Cell morphogenesis protein PAG1 (TAO3) in Saccharomyces cerevisiae

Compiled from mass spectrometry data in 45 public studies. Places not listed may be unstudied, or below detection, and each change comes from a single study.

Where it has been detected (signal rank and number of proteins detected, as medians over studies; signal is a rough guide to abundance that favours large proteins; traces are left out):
- cultured cells; no. 1800 of 3800 (35 studies, middle half 1300 to 2300)

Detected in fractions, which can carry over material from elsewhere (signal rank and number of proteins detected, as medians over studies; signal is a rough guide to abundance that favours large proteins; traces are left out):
- cultured cells, carbonate-washed membranes; no. 310 of 2900 (1 study)
- cultured cells, ER membranes, Rtn1 immunoisolation; no. 400 of 2300 (1 study)
- cultured cells, crude membranes; no. 540 of 3500 (1 study)
- cultured cells, chromatin; no. 640 of 4300 (2 studies, 240 to 1000)
- cultured cells, ER membranes, Elo3 immunoisolation; no. 500 of 2100 (1 study)
- cultured cells, nucleus; no. 710 of 3400 (1 study)

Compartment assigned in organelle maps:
- cytosol; yeast cells

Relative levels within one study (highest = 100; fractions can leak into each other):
- fractions of cultured cells: carbonate-washed membranes 100, ER membranes, Rtn1 immunoisolation 80, crude membranes 60, whole 38
- fractions of cultured cells: 12,000 g pellet 100, 6,000 g pellet 89, 24,000 g pellet 86, 3,000 g pellet 51, down to 1,000 g pellet 43

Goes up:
- 8 mM DTT (2 h) vs untreated, in whole-cell homogenate of Saccharomyces cerevisiae (strain SSY122) cells grown in SCD medium: 2.4x (n=3)

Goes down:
- desiccated and rehydrated soluble fraction vs total lysate, in clarified lysate of Saccharomyces cerevisiae BY4742 cells from log-phase culture: 2.4x (n=3)
- 37 °C vs 23 °C in wild type, in mitochondria isolated from Saccharomyces cerevisiae YPH499 cells: 1.7x (n=4)

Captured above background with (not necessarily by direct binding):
- ALFA-tagged Lcb1 lacking transmembrane helix 1 pull-down vs untagged control pull-down, in anti-ALFA pull-downs from Saccharomyces cerevisiae cells: 2.3x (n=3)
- Phb2-FLAG pull-down vs untagged wild-type control, LDS elution, in anti-FLAG pull-downs from lysed mitochondria of Saccharomyces cerevisiae: quantified only in Phb2-FLAG (n=3)

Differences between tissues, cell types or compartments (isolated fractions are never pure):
- Elo3-isolated ER membranes vs whole cell lysate, in Saccharomyces cerevisiae cells expressing Elo3 bait grown in SCD complete medium: 3.8x higher (n=3)
- Rtn1-isolated ER membranes vs whole cell lysate, in Saccharomyces cerevisiae cells expressing Rtn1 bait grown in SCD complete medium: 4.1x higher (n=3)

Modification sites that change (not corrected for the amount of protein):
- S1144 phosphorylation (P40468): starvation vs exponential growth, in Saccharomyces cerevisiae BY4741 cells: quantified only in Exponential (n=2)
- S2314 phosphorylation (P40468): nocodazole mitotic arrest (90 min) vs early S-phase (30 min) after release from G1, in W303 Saccharomyces cerevisiae cells synchronized in G1 with alpha factor and released: 2.3x lower (n=3)
- S2348 phosphorylation (P40468): PKA inhibitor vs untreated, in exponential growth, in Saccharomyces cerevisiae cells grown in SD medium: 3.6x higher (n=3)
- S2352 phosphorylation (P40468): nitrogen starvation vs exponential growth, wild type, in Saccharomyces cerevisiae wild-type cells grown in synthetic dextrose complete medium: 1.7x lower (n=6)
- S2352 phosphorylation (P40468): starvation vs exponential growth, in Saccharomyces cerevisiae BY4741 cells: 2.5x higher (n=2)
- S2355 phosphorylation (P40468): starvation vs exponential growth, in Saccharomyces cerevisiae BY4741 cells: 9.6x lower (n=2)
- S273 phosphorylation (P40468): nitrogen starvation vs exponential growth, wild type, in Saccharomyces cerevisiae wild-type cells grown in synthetic dextrose complete medium: 1.7x lower (n=6)
- S315 phosphorylation (P40468): nitrogen starvation vs exponential growth, wild type, in Saccharomyces cerevisiae wild-type cells grown in synthetic dextrose complete medium: 4.3x higher (n=6)
- S322 phosphorylation (P40468): nitrogen starvation vs exponential growth, wild type, in Saccharomyces cerevisiae wild-type cells grown in synthetic dextrose complete medium: 3.1x lower (n=6)
- S332 phosphorylation (P40468): nitrogen starvation vs exponential growth, wild type, in Saccharomyces cerevisiae wild-type cells grown in synthetic dextrose complete medium: 1.6x higher (n=6)
- S978 phosphorylation (P40468): nitrogen starvation vs exponential growth, wild type, in Saccharomyces cerevisiae wild-type cells grown in synthetic dextrose complete medium: 1.9x higher (n=6)
- S982 and/or S984 phosphorylation (P40468): starvation vs exponential growth, in Saccharomyces cerevisiae BY4741 cells: quantified only in Exponential (n=2)
- S985 phosphorylation (P40468): starvation vs exponential growth, in Saccharomyces cerevisiae BY4741 cells: quantified only in Exponential (n=2)
- S986 phosphorylation (P40468): starvation vs exponential growth, in Saccharomyces cerevisiae BY4741 cells: 7.1x lower (n=2)